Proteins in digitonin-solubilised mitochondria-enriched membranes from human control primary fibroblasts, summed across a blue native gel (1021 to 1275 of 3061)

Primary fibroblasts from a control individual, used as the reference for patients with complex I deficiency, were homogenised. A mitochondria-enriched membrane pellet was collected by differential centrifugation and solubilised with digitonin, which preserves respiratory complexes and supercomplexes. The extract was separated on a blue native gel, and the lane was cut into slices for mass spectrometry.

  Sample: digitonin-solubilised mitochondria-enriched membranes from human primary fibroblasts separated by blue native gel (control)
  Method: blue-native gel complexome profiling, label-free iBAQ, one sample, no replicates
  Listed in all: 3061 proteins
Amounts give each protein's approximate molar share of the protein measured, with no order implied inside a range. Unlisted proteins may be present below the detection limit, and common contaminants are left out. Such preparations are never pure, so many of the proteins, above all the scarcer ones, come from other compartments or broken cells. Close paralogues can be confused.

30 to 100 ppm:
gene	protein_name	usual_location
AARS1	Alanine--tRNA ligase, cytoplasmic	cytoplasm and nucleus
ACOT13	Acyl-coenzyme A thioesterase 13	cytoplasm and cytosol
ACOX1	Peroxisomal acyl-coenzyme A oxidase 1	peroxisome
ACOX3	Peroxisomal acyl-coenzyme A oxidase 3	peroxisome
ACSL3	Fatty acid CoA ligase Acsl3	mitochondrion and peroxisome
AGK	Acylglycerol kinase, mitochondrial	mitochondrion
AHSA1	Activator of 90 kDa heat shock protein ATPase homolog 1	cytoplasm and cytosol
AK1	Adenylate kinase isoenzyme 1	cytoplasm
AKR7A2	Aflatoxin B1 aldehyde reductase member 2	mitochondrion and Golgi
ALDH1L1	Cytosolic 10-formyltetrahydrofolate dehydrogenase	cytoplasm and cytosol
ALDH3A2	Aldehyde dehydrogenase family 3 member A2	microsome membrane and endoplasmic reticulum
ALDOC	Fructose-bisphosphate aldolase C	
ANKFY1	Rabankyrin-5	cytoplasm and endosome membrane
ANO6	Anoctamin-6	cell membrane
AP1M1	AP-1 complex subunit mu-1	Golgi and cytoplasmic vesicle
AP2A1	AP-2 complex subunit alpha-1	cell membrane and membrane
APPL2	DCC-interacting protein 13-beta	early endosome membrane and nucleus
ARPC1A	Actin-related protein 2/3 complex subunit 1A	cytoplasm and cytoskeleton
ATIC	Bifunctional purine biosynthesis protein ATIC	cytoplasm and cytosol
ATP6AP1	V-type proton ATPase subunit S1	endoplasmic reticulum and cytoplasmic vesicle
ATP6AP2	Renin receptor	endoplasmic reticulum and lysosome
ATP6V1B2	V-type proton ATPase subunit B, brain isoform	apical cell membrane and melanosome
ATP6V1E1	V-type proton ATPase subunit E 1	apical cell membrane and cytoplasmic vesicle
ATPAF2	ATP synthase mitochondrial F1 complex assembly factor 2	mitochondrion
BCL2L1	Bcl-2-like protein 1	mitochondrion and cytoplasmic vesicle
BLVRB	Flavin reductase (NADPH)	cytoplasm
BPNT2	Golgi-resident adenosine 3',5'-bisphosphate 3'-phosphatase	Golgi
BZW1	eIF5-mimic protein 2	
CALHM5	Calcium homeostasis modulator protein 5	membrane
CAND1	Cullin-associated NEDD8-dissociated protein 1	cytoplasm and nucleus
CAPG	Macrophage-capping protein	nucleus and cytoplasm
CAPN1	Calpain-1 catalytic subunit	cytoplasm and cell membrane
CAPZA2	F-actin-capping protein subunit alpha-2	
CDH13	Cadherin-13	cell membrane and cytoplasm
CEND1	Cell cycle exit and neuronal differentiation protein 1	membrane
CERCAM	Inactive glycosyltransferase 25 family member 3	endoplasmic reticulum
CHCHD1	Small ribosomal subunit protein mS37	mitochondrion and nucleus
CHMP6	Charged multivesicular body protein 6	endomembrane system and endosome membrane
CIRBP	Cold-inducible RNA-binding protein	
CMC2	COX assembly mitochondrial protein 2 homolog	mitochondrion
CNPY4	Protein canopy homolog 4	secreted
COLEC12	Collectin-12	membrane
COPB1	Coatomer subunit beta	cytoplasm and Golgi
COPZ1	Coatomer subunit zeta-1	cytoplasm and Golgi
CPNE1	Copine-1	nucleus and cytoplasm
CSTB	Cystatin-B	cytoplasm and nucleus
CTNNB1	Catenin beta-1	cytoplasm and nucleus
CTSA	Lysosomal protective protein	lysosome
CYP51A1	Lanosterol 14-alpha demethylase	endoplasmic reticulum and microsome membrane
DCTN3	Dynactin subunit 3	cytoplasm and cytoskeleton
DEGS1	Sphingolipid delta(4)-desaturase DES1	mitochondrion and endoplasmic reticulum
DERL1	Derlin-1	endoplasmic reticulum
DERL2	Derlin-2	endoplasmic reticulum
DHRS1	Dehydrogenase/reductase SDR family member 1	endoplasmic reticulum
DHRS7	Dehydrogenase/reductase SDR family member 7	endoplasmic reticulum
DIABLO	Diablo IAP-binding mitochondrial protein	mitochondrion and cytoplasm
DPP3	Dipeptidyl peptidase 3	cytoplasm and cytosol
DYNLRB1/DYNLRB2	Dynein light chain roadblock-type 1	cytoplasm and cytoskeleton
ECE1	Endothelin-converting enzyme 1	cell membrane
ECI2	Enoyl-CoA delta isomerase 2	mitochondrion and peroxisome
EDF1	Endothelial differentiation-related factor 1	cytoplasm and nucleus
EHD4	EH domain-containing protein 4	early endosome membrane and recycling endosome membrane
EIF1AX/EIF1AY	Eukaryotic translation initiation factor 1A, X-chromosomal	cytoplasm
EIF2S1	Eukaryotic translation initiation factor 2 subunit 1	cytoplasm and stress granule
EIF2S2	Eukaryotic translation initiation factor 2 subunit 2	cytoplasm and cytosol
EIF3A	Eukaryotic translation initiation factor 3 subunit A	cytoplasm
EIF3B	Eukaryotic translation initiation factor 3 subunit B	cytoplasm and stress granule
EIF3F	Eukaryotic translation initiation factor 3 subunit F	cytoplasm
EIF3I	Eukaryotic translation initiation factor 3 subunit I	cytoplasm
ELMOD2	ELMO domain-containing protein 2	
ELOC	Elongin-C	nucleus
EMC1	ER membrane protein complex subunit 1	endoplasmic reticulum
EMC4	ER membrane protein complex subunit 4	endoplasmic reticulum
EMD	Emerin	nucleus
EMP3	Epithelial membrane protein 3	membrane
EPB41L2	Band 4.1-like protein 2	cytoplasm and cytoskeleton
EPN1	Epsin-1	cytoplasm and cell membrane
EPRS1	Bifunctional glutamate/proline--tRNA ligase	cytoplasm and cytosol
ESYT2	Extended synaptotagmin-2	cell membrane and endoplasmic reticulum
ETF1	Eukaryotic peptide chain release factor subunit 1	cytoplasm
ETFDH	Electron transfer flavoprotein-ubiquinone oxidoreductase, mitochondrial	mitochondrion
FABP5	Fatty acid-binding protein 5	cytoplasm and nucleus
FAM114A1	Protein NOXP20	cytoplasm
FAM210B	Protein FAM210B, mitochondrial	mitochondrion
FDX2	Ferredoxin-2, mitochondrial	mitochondrion
FDXR	NADPH:adrenodoxin oxidoreductase, mitochondrial	mitochondrion
FTH1	Ferritin heavy chain	cytoplasm and lysosome
FTL	Ferritin light chain	cytoplasmic vesicle and autophagosome
FUNDC2	FUN14 domain-containing protein 2	mitochondrion and nucleus
GABARAP/GABARAPL1	Gamma-aminobutyric acid receptor-associated protein	cytoplasmic vesicle and autophagosome membrane
GBE1	1,4-alpha-glucan-branching enzyme	
GET3	ATPase GET3	cytoplasm and endoplasmic reticulum
GFM1	Elongation factor G, mitochondrial	mitochondrion
GLG1	Golgi apparatus protein 1	Golgi and cytoplasm
GNAI3	Guanine nucleotide-binding protein G(i) subunit alpha-3	cytoplasm and cell membrane
GOLIM4	Golgi integral membrane protein 4	Golgi and endosome membrane
GOLM2	Protein GOLM2	membrane
GOLPH3	Golgi phosphoprotein 3	Golgi and mitochondrion
GOPC	Golgi-associated PDZ and coiled-coil motif-containing protein	cytoplasm and Golgi
GOT1	Aspartate aminotransferase, cytoplasmic	cytoplasm
GSPT1/GSPT2	Eukaryotic peptide chain release factor GTP-binding subunit ERF3A	
HDGF	Hepatoma-derived growth factor	nucleus and cytoplasm
HIBCH	3-hydroxyisobutyryl-CoA hydrolase, mitochondrial	mitochondrion
HNRNPA0	Heterogeneous nuclear ribonucleoprotein A0	nucleus
HNRNPA3	Heterogeneous nuclear ribonucleoprotein A3	nucleus
HNRNPAB	Heterogeneous nuclear ribonucleoprotein A/B	nucleus and cytoplasm
HNRNPH1	Heterogeneous nuclear ribonucleoprotein H	nucleus and nucleoplasm
IARS1	Isoleucine--tRNA ligase, cytoplasmic	cytoplasm and cytosol
ICMT	Protein-S-isoprenylcysteine O-methyltransferase	endoplasmic reticulum
ISCU	Iron-sulfur cluster assembly enzyme ISCU	mitochondrion and cytoplasm
ITGA1	Integrin alpha-1	membrane
ITGA4	Integrin alpha-4	membrane
ITGAV	Integrin alpha-V	cell membrane and cell junction
KLC1	Kinesin light chain 1	cell projection and growth cone
KYAT3	Kynurenine--oxoglutarate transaminase 3	
LAMC1	Laminin subunit gamma-1	secreted and extracellular space
LGALS7	Galectin-7	cytoplasm and nucleus
LNPK	Endoplasmic reticulum junction formation protein lunapark	endoplasmic reticulum
LYRM4	LYR motif-containing protein 4	mitochondrion and nucleus
MARCHF5	E3 ubiquitin-protein ligase MARCHF5	mitochondrion and endoplasmic reticulum
ME2	NAD-dependent malic enzyme, mitochondrial	mitochondrion
MFF	Mitochondrial fission factor	
MMP14	Matrix metalloproteinase-14	cell membrane and melanosome
MRPL34	Large ribosomal subunit protein bL34m	mitochondrion
MRPL46	Large ribosomal subunit protein mL46	mitochondrion
MRPL47	Large ribosomal subunit protein uL29m	mitochondrion
MRPL48	Large ribosomal subunit protein mL48	mitochondrion
MRPS10	Small ribosomal subunit protein uS10m	mitochondrion
MRPS16	Small ribosomal subunit protein bS16m	mitochondrion
MRPS18A	Large ribosomal subunit protein mL66	mitochondrion
MRPS25	Small ribosomal subunit protein mS25	mitochondrion
MRPS28	Small ribosomal subunit protein bS1m	mitochondrion
MRPS31	Small ribosomal subunit protein mS31	mitochondrion
MRPS35	Small ribosomal subunit protein mS35	mitochondrion
MTHFD1	C-1-tetrahydrofolate synthase, cytoplasmic	cytoplasm
MTHFD1L	Monofunctional C1-tetrahydrofolate synthase, mitochondrial	mitochondrion
MTX2	Metaxin-2	mitochondrion
MYL9	Myosin regulatory light polypeptide 9	cytoplasm and cytoskeleton
MYO1B	Unconventional myosin-Ib	
NADK2	NAD kinase 2, mitochondrial	mitochondrion
NAGK	N-acetyl-D-glucosamine kinase	
NARS1	Asparagine--tRNA ligase, cytoplasmic	cytoplasm
NCS1	Neuronal calcium sensor 1	Golgi and postsynaptic density
NDUFB2	NADH dehydrogenase [ubiquinone] 1 beta subcomplex subunit 2, mitochondrial	mitochondrion
NEDD8-MDP1	Magnesium-dependent phosphatase 1	
NLN	Neurolysin, mitochondrial	mitochondrion and cytoplasm
NME3	Nucleoside diphosphate kinase 3	mitochondrion and cytoplasm
NSDHL	Sterol-4-alpha-carboxylate 3-dehydrogenase, decarboxylating	endoplasmic reticulum and lipid droplet
NT5E	5'-nucleotidase	cell membrane
NUDC	Nuclear migration protein nudC	cytoplasm and cytoskeleton
NUDT5	ADP-sugar pyrophosphatase	nucleus
OPA1	Dynamin-like GTPase OPA1, mitochondrial	mitochondrion
OSTF1	Osteoclast-stimulating factor 1	cytoplasm
OXA1L	Mitochondrial inner membrane protein OXA1L	mitochondrion
P3H3	Prolyl 3-hydroxylase 3	endoplasmic reticulum
PAFAH1B1	Platelet-activating factor acetylhydrolase IB subunit beta	cytoplasm and cytoskeleton
PAFAH1B2	Platelet-activating factor acetylhydrolase IB subunit alpha2	cytoplasm
PARVA	Alpha-parvin	cell junction and focal adhesion
PCCA	Propionyl-CoA carboxylase alpha chain, mitochondrial	mitochondrion
PDCD6	Programmed cell death protein 6	endoplasmic reticulum and cytoplasmic vesicle
PDHX	Pyruvate dehydrogenase protein X component, mitochondrial	mitochondrion
PDIA5	Protein disulfide-isomerase A5	endoplasmic reticulum
PDLIM2	PDZ and LIM domain protein 2	cytoplasm and nucleus
PDLIM4	PDZ and LIM domain protein 4	cytoplasm and cytoskeleton
PDLIM7	PDZ and LIM domain protein 7	cytoplasm and cytoskeleton
PDP1	[Pyruvate dehydrogenase [acetyl-transferring]]-phosphatase 1, mitochondrial	mitochondrion
PEPD	Xaa-Pro dipeptidase	
PET100	Protein PET100 homolog, mitochondrial	membrane and mitochondrion
PGLS	6-phosphogluconolactonase	cytoplasm
PIGK	GPI-anchor transamidase	endoplasmic reticulum
PIGT	GPI-anchor transamidase component PIGT	endoplasmic reticulum
PLS3	Plastin-3	cytoplasm
POFUT2	GDP-fucose protein O-fucosyltransferase 2	endoplasmic reticulum and Golgi
PPA1	Inorganic pyrophosphatase	cytoplasm
PPA2	Inorganic pyrophosphatase 2, mitochondrial	mitochondrion
PPP1R14B	Protein phosphatase 1 regulatory subunit 14B	cytoplasm
PREB	Guanine nucleotide-exchange factor SEC12	endoplasmic reticulum and nucleus
PRRC1	Protein PRRC1	Golgi and cytoplasm
PSMB7	Proteasome subunit beta type-7	cytoplasm and nucleus
PSMC2	26S proteasome regulatory subunit 7	cytoplasm
PSMD12	26S proteasome non-ATPase regulatory subunit 12	
PSMD13	26S proteasome non-ATPase regulatory subunit 13	
PSMD6	26S proteasome non-ATPase regulatory subunit 6	
PSME2	Proteasome activator complex subunit 2	
PTCD3	Small ribosomal subunit protein mS39	mitochondrion
PTDSS2	Phosphatidylserine synthase 2	endoplasmic reticulum
PTGIS	Prostacyclin synthase	endoplasmic reticulum
PXMP2	Peroxisomal membrane protein 2	peroxisome
RAB8B	Ras-related protein Rab-8B	cell membrane and cytoplasmic vesicle
RAB9A	Ras-related protein Rab-9A	cell membrane and endoplasmic reticulum
RABAC1	Prenylated Rab acceptor protein 1	cell membrane and cytoplasm
RELA	Transcription factor p65	nucleus and cytoplasm
REXO2	Oligoribonuclease, mitochondrial	mitochondrion and cytoplasm
RHEB	GTP-binding protein Rheb	endomembrane system and lysosome
RHOT2	Mitochondrial Rho GTPase 2	mitochondrion
RNF170	E3 ubiquitin-protein ligase RNF170	endoplasmic reticulum
RPL22L1	Ribosomal protein eL22-like	
RRAS	Ras-related protein R-Ras	cell membrane
RSU1	Ras suppressor protein 1	
SCAMP2	Secretory carrier-associated membrane protein 2	Golgi and recycling endosome membrane
SCAMP3	Secretory carrier-associated membrane protein 3	membrane
SCFD1	Sec1 family domain-containing protein 1	cytoplasm and endoplasmic reticulum
SCO2	Protein SCO2 homolog, mitochondrial	mitochondrion
SCRN1	Secernin-1	cytoplasm
SDF4	45 kDa calcium-binding protein	Golgi and cytoplasm
SDHC	Succinate dehydrogenase cytochrome b560 subunit, mitochondrial	mitochondrion
SEC24C	Protein transport protein Sec24C	cytoplasmic vesicle and copii-coated vesicle membrane
SEC24D	Protein transport protein Sec24D	cytoplasmic vesicle and copii-coated vesicle membrane
SEC63	Translocation protein SEC63 homolog	endoplasmic reticulum
SERPINE2	Glia-derived nexin	secreted and extracellular space
SGCE	Epsilon-sarcoglycan	cell membrane and sarcolemma
SLC25A22	Mitochondrial glutamate carrier 1	mitochondrion
SLC39A14	Metal cation symporter ZIP14	cell membrane and apical cell membrane
SNAP23	Synaptosomal-associated protein 23	cell membrane and synapse
SNX12	Sorting nexin-12	membrane
SNX17	Sorting nexin-17	cytoplasm and early endosome
SOAT1	Sterol O-acyltransferase 1	endoplasmic reticulum
SRI	Sorcin	cytoplasm and sarcoplasmic reticulum membrane
SRPRA	Signal recognition particle receptor subunit alpha	endoplasmic reticulum
SRSF3	Serine/arginine-rich splicing factor 3	nucleus and cytoplasm
STIM1	Stromal interaction molecule 1	cell membrane and endoplasmic reticulum
STIP1	Stress-induced-phosphoprotein 1	cytoplasm and nucleus
STX7	Syntaxin-7	early endosome membrane
SUMF2	Inactive C-alpha-formylglycine-generating enzyme 2	endoplasmic reticulum
TACO1	Translational activator of cytochrome c oxidase 1	mitochondrion
TAP2	Antigen peptide transporter 2	endoplasmic reticulum
TARS1	Threonine--tRNA ligase 1, cytoplasmic	cytoplasm
TBL2	Transducin beta-like protein 2	
TBRG4	FAST kinase domain-containing protein 4	mitochondrion
TIMP1	Metalloproteinase inhibitor 1	secreted
TM9SF1	Transmembrane 9 superfamily member 1	lysosome and cytoplasmic vesicle
TMED4	Transmembrane emp24 domain-containing protein 4	endoplasmic reticulum
TMEM126A	Transmembrane protein 126A	mitochondrion
TMEM167A	Protein kish-A	Golgi
TMEM30A	Cell cycle control protein 50A	membrane and cell membrane
TMEM41B	Transmembrane protein 41B	endoplasmic reticulum and endomembrane system
TMEM65	Transmembrane protein 65	cell membrane and mitochondrion
TMUB1	Transmembrane and ubiquitin-like domain-containing protein 1	membrane and postsynaptic cell membrane
TNPO1	Transportin-1	cytoplasm and nucleus
TPM2	Tropomyosin 2	
TRIM23	E3 ubiquitin-protein ligase TRIM23	cytoplasm and endomembrane system
TSN	Translin	cytoplasm and nucleus
TXNL1	Thioredoxin-like protein 1	cytoplasm and nucleus
TXNRD2	Thioredoxin reductase 2, mitochondrial	mitochondrion
UBE2D3/UBE2D2	Ubiquitin-conjugating enzyme E2 D3	cell membrane and endosome membrane
UBE2I	SUMO-conjugating enzyme UBC9	nucleus and cytoplasm
UBXN4	UBX domain-containing protein 4	endoplasmic reticulum and nucleus
UCHL3	Ubiquitin carboxyl-terminal hydrolase isozyme L3	cytoplasm
UFC1	Ubiquitin-fold modifier-conjugating enzyme 1	
UTRN	Utrophin	postsynaptic cell membrane and cytoplasm
VMP1	Vacuole membrane protein 1	endoplasmic reticulum and cell membrane
VPS26B	Vacuolar protein sorting-associated protein 26B	cytoplasm and membrane
WARS1	Tryptophan--tRNA ligase, cytoplasmic	cytoplasm
XRCC5	X-ray repair cross-complementing protein 5	nucleus and nucleolus
YARS1	Tyrosine--tRNA ligase, cytoplasmic	cytoplasm and nucleus